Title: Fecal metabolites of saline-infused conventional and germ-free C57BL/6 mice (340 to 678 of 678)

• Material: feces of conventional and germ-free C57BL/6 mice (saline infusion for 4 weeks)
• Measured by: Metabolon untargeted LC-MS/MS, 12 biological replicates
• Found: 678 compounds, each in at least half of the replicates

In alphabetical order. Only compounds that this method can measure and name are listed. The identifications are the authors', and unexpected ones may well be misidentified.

Name	Seen in
Hippuric acid	7/12
Histamine	12/12
Histidine	12/12
Histidylalanine	10/12
Homocitrulline	12/12
Homostachydrine	12/12
Hydroxymethylpyrimidine	12/12
Hydroxyproline	12/12
Hyocholic acid	6/12
Hypotaurine	9/12
Hypoxanthine	12/12
Imidazoleacetic acid	12/12
Imidazolelactic acid	12/12
Imidazolepropionic acid	12/12
Indole	6/12
Indole-3-carboxylic acid	12/12
Indoleacetic acid	12/12
Indolelactic acid	12/12
Indolepropionic acid	6/12
Inosine	12/12
Isobutyrylglycine	12/12
Isoleucine	12/12
Isoleucylglycine	12/12
Isovaleric acid	11/12
Isovalerylglycine	12/12
Kynurenic acid	12/12
Lactic acid	12/12
Leucine	12/12
Leucylalanine	12/12
Leucylglutamine	12/12
Leucylglycine	12/12
Lignoceroyl ethanolamide	12/12
Linoleic acid	12/12
Linoleoyl ethanolamide	12/12
Linoleoylcholine	12/12
LPA 16:0	9/12
LPC 16:0	12/12
LPC 16:1	10/12
LPC 18:0	12/12
LPC 18:1	12/12
LPC 18:2	12/12
LPC 18:3	12/12
LPC 24:0	10/12
LPC 26:0	12/12
LPC P-16:0	10/12
LPE 16:0	12/12
LPE 18:0	12/12
LPE 18:1	12/12
LPE 18:2	12/12
LPE P-16:0	12/12
LPE P-18:0	12/12
LPE P-18:1	12/12
LPG 16:0	12/12
LPG 18:0	7/12
LPG 18:1	6/12
LPI 16:0	12/12
LPI 18:0	12/12
LPI 18:1	9/12
LPI 18:2	9/12
LPS 18:0	12/12
Lys-Leu	12/12
Lysine	12/12
Maleic acid	12/12
Malic acid	12/12
Malonic acid	12/12
Mannitol or Sorbitol	12/12
Mannose	12/12
Mead acid	12/12
Methionine	12/12
Methionine sulfoxide	12/12
Methylguanidine	12/12
Methylmalonic acid	12/12
Methylphosphate	12/12
Methylsuccinic acid	9/12
Mevalonic acid	7/12
MG 14:0	12/12
MG 15:0	12/12
MG 16:0	12/12
MG 16:0;O	7/12
MG 16:1	12/12
MG 17:0	10/12
MG 17:1	12/12
MG 18:1	12/12
MG 18:2	12/12
MG 18:3	12/12
MG 20:2	8/12
MG 20:3	12/12
MG 20:4	10/12
MG 20:5	12/12
MG 22:6	12/12
MGDG 16:0_18:2	12/12
MGDG 16:0_18:3	7/12
MGDG 18:2/18:2	12/12
MGDG 18:2/18:3	12/12
MGDG 18:3/18:3	9/12
MGMG 18:2	12/12
myo-Inositol	12/12
Myristic acid	12/12
N-Acetyl-1-methylhistidine	9/12
N-Acetyl-3-methylhistidine	7/12
N-Acetyl-beta-glucosaminylamine	12/12
N-Acetylalanine	12/12
N-Acetylarginine	12/12
N-Acetylasparagine	12/12
N-Acetylaspartic acid	12/12
N-Acetylaspartylglutamic acid	7/12
N-Acetylcadaverine	7/12
N-Acetylcitrulline	12/12
N-Acetylcysteine	12/12
N-Acetylglucosamine or N-Acetylgalactosamine	12/12
N-Acetylglucosaminylasparagine	9/12
N-Acetylglutamic acid	12/12
N-Acetylglutamine	12/12
N-Acetylglycine	12/12
N-Acetylhistamine	12/12
N-Acetylhistidine	12/12
N-Acetylisoleucine	12/12
N-Acetylisoputreanine	12/12
N-Acetylleucine	12/12
N-Acetylmethionine	12/12
N-Acetylmethionine sulfoxide	12/12
N-Acetylmuramic acid	6/12
N-Acetylneuraminic acid	12/12
N-Acetylphenylalanine	12/12
N-Acetylproline	8/12
N-Acetylputrescine	12/12
N-Acetylpyrraline	12/12
N-Acetylserine	12/12
N-Acetyltaurine	12/12
N-Acetylthreonine	12/12
N-Acetyltryptophan	12/12
N-Acetyltyrosine	12/12
N-Acetylvaline	12/12
N-alpha-Acetylornithine	12/12
N-Carbamoylaspartic acid	6/12
N-delta-Acetylornithine	12/12
N-Formylanthranilic acid	12/12
N-Formylmethionine	12/12
N-Formylphenylalanine	10/12
N-Linoleoylglycine	8/12
N-Linoleoyltaurine	8/12
N-Methyl-GABA	7/12
N-Methylalanine	6/12
N-Methylhydroxyproline	9/12
N-Methylproline	7/12
N-Palmitoylglycine	9/12
N1,N12-Diacetylspermine	6/12
N1,N8-Diacetylspermidine	6/12
N1-Acetylspermidine or N8-Acetylspermidine	12/12
N1-Methyl-2-pyridone-5-carboxamide	12/12
N1-Methyl-4-pyridone-3-carboxamide	12/12
N2,N2-Dimethylguanosine	6/12
N2,N6-Diacetyllysine	12/12
N2-Acetyllysine	12/12
N6,N6,N6-Trimethyllysine	12/12
N6,N6-Dimethyladenosine	6/12
N6-Acetyllysine	12/12
N6-Carbamoylthreonyladenosine	8/12
N6-Carboxymethyllysine	12/12
N6-Formyllysine	12/12
N6-Methyladenosine	7/12
N6-Succinyladenosine	6/12
NAE 22:0	8/12
Naringenin	12/12
Nicotianamine	12/12
Nicotinamide	12/12
Nicotinamide N-oxide	8/12
Nicotinamide riboside	12/12
Nicotinic acid	12/12
Nicotinic acid mononucleotide	12/12
Nicotinic acid riboside	12/12
Nonadecanoic acid	12/12
O-Sulfotyrosine	9/12
o-Tyrosine	9/12
Octadecenedioic acid	12/12
Oleanolic acid	6/12
Oleic acid or Vaccenic acid	12/12
Oleoyl ethanolamide	12/12
Oleoylcholine	12/12
Ornithine	12/12
Orotic acid	12/12
Orotidine	7/12
Oxindole	6/12
p-Cresol sulfate	6/12
Palmitic acid	12/12
Palmitoleic acid	12/12
Palmitoleoyl ethanolamide	12/12
Palmitoylcholine	12/12
Pantothenic acid	12/12
PC 14:0/16:0	12/12
PC 16:0/16:0	12/12
PC 16:0/16:1	12/12
PC 16:0/18:0	12/12
PC 16:0/18:1	12/12
PC 16:0/18:2	12/12
PC 16:0/20:4	12/12
PC 16:0/22:6	12/12
PC 16:0_18:3	12/12
PC 18:0/18:1	12/12
PC 18:0/20:4	12/12
PC 18:0/22:6	12/12
PC 18:1/18:2	12/12
PC 18:2/18:2	12/12
PC 18:2/18:3	12/12
PC 18:2/20:4	9/12
PC P-16:0/18:1	12/12
PC P-16:0/18:2	9/12
PC P-16:0/20:4	12/12
PE 16:0/18:1	9/12
PE 16:0/18:2	12/12
PE 16:0/20:4	12/12
PE 16:0/22:6	7/12
PE 18:0/20:4	9/12
PE 18:0/22:6	6/12
PE 18:1/18:2	12/12
PE 18:2_18:2	12/12
PE P-16:0/18:1	10/12
PE P-16:0/18:2	7/12
PE P-16:0/20:4	12/12
PE P-18:0/18:1	9/12
PE P-18:0/20:4	12/12
PE P-18:1/18:1	9/12
Pentadecanoic acid	12/12
Phe-Ala	12/12
Phe-Gly	12/12
Phenethylamine	12/12
Phenol sulfate	7/12
Phenylacetylglycine	7/12
Phenylalanine	12/12
Phenylpyruvic acid	7/12
Pheophorbide A	12/12
Pheophytin a	12/12
Phosphate	12/12
Phosphocholine	12/12
Phytosphingosine	12/12
PI 16:0/18:2	7/12
PI 18:0/20:4	7/12
Pimelic acid	6/12
Pinitol	7/12
Pipecolic acid	9/12
Proline	12/12
Prolylglycine	12/12
Prolylhydroxyproline	12/12
Protoporphyrin IX	12/12
Pseudouridine	12/12
Pyridoxal	6/12
Pyridoxamine	12/12
Pyroglutamic acid	12/12
Pyroglutamine	12/12
Pyrraline	12/12
Pyruvic acid	12/12
Quinic acid	12/12
Quinolinic acid	12/12
Raffinose	9/12
Retinol	6/12
Ribitol	7/12
Riboflavin	6/12
Ribonic acid	12/12
Ribose	12/12
Ribulonic acid or Xylulonic acid	12/12
Ribulose or Xylulose	8/12
S-Sulfocysteine	12/12
Salicylic acid	12/12
Sarcosine	6/12
Sebacic acid	12/12
Sedoheptulose	9/12
Serine	12/12
Serotonin	12/12
Sinapic acid	10/12
SM 18:0;O2/16:0	12/12
SM 18:1;O2/14:0 or SM 16:1;O2/16:0	9/12
SM 18:1;O2/24:1 or SM 18:2;O2/24:0	10/12
SM 33:1;O2	7/12
SM 34:1;O2	12/12
Soyasaponin I	12/12
Soyasaponin II	9/12
Soyasaponin III	11/12
SPB 16:0;O2	6/12
SPB 16:1;O2	6/12
Spermidine	12/12
SPH 17:1;O2	10/12
Sphingadienine	12/12
Sphinganine	12/12
Sphingosine	12/12
Stachydrine	12/12
Stearidonic acid	12/12
Stigmasterol	12/12
Suberic acid	12/12
Succinic acid	12/12
Succinimide	9/12
Succinylcarnitine	10/12
Sucrose	12/12
Sulfate	12/12
Syringic acid	11/12
Tartronic acid	9/12
Taurine	12/12
Taurochenodeoxycholic acid	12/12
Taurochenodeoxycholic acid 7-sulfate	10/12
Taurocholenate sulfate	10/12
Taurocholic acid	12/12
Taurodeoxycholic acid	6/12
Taurohyodeoxycholic acid	12/12
Tauromuricholic acid	12/12
Tauroursodeoxycholic acid	12/12
Tetradecanedioic acid	12/12
Thiamine	12/12
Thioproline	12/12
Threonic acid	12/12
Threonine	12/12
Threonylphenylalanine	12/12
Thymidine	12/12
Thymine	7/12
Tricarballylic acid	10/12
Trigonelline	12/12
Trimethylamine N-oxide	9/12
Tryptamine	6/12
Tryptophan	12/12
Tryptophylglycine	12/12
Tyramine	12/12
Tyrosine	12/12
Tyrosylglycine	12/12
Undecanedioic acid	12/12
Uracil	12/12
Urea	8/12
Uric acid	12/12
Uridine	12/12
Urocanic acid	12/12
Ursocholic acid	6/12
Valeric acid	11/12
Valine	12/12
Valine betaine	10/12
Valylglutamine	12/12
Valylglycine	12/12
Valylleucine	12/12
Vanillic alcohol sulfate	6/12
Xanthine	12/12
Xanthosine	10/12
Xanthurenic acid	8/12
Xylose	6/12